== Phosphatidylcholines and lysophosphatidylcholines in EDTA plasma of women without endometriosis ==

Plasma was prepared from EDTA blood drawn before surgery from women undergoing laparoscopy for cysts, pain or infertility who showed no endometriosis. Phosphatidylcholines, lysophosphatidylcholines and their ether-linked (O-) forms were quantified by flow-injection tandem mass spectrometry with internal standards, which gives sum compositions rather than individual acyl chains.

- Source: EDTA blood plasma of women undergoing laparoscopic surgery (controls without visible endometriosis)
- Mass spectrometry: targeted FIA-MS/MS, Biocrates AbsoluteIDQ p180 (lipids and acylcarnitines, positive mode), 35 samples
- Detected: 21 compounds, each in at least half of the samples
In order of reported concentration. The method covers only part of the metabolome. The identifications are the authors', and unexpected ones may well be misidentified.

- PC 34:1
- PC 38:6
- PC 38:5
- PC O-36:5
- PC 36:5
- LPC 18:1
- PC 32:1
- PC 40:5
- PC O-38:6
- PC O-40:5
- PC O-40:6
- PC 40:4
- LPC 17:0
- LPC 24:0
- PC 32:2
- PC O-40:3
- PC O-30:2
- PC O-42:3
- PC 34:4
- PC 36:6
- PC 42:4

PC 34:1 leads, with PC 38:6 and PC 38:5, which carry docosahexaenoic and other polyunsaturated chains, next in line; among the lysophosphatidylcholines listed, LPC 18:1 has the largest share. Only 21 selected species are reported, so abundant plasma phosphatidylcholines such as PC 34:2 are not included.